SYP – Synaptophysin, Macaca fascicularis

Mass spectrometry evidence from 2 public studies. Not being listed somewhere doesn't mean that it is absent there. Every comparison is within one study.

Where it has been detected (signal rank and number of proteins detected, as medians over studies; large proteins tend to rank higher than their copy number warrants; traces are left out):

• cerebral cortex  no. 290 of 5300 (1 study)
• spinal cord  no. 640 of 5200 (1 study)

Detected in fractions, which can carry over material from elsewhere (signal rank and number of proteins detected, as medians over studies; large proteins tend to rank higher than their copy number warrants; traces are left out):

• cerebral cortex, synaptosomes  no. 67 of 7900 (1 study)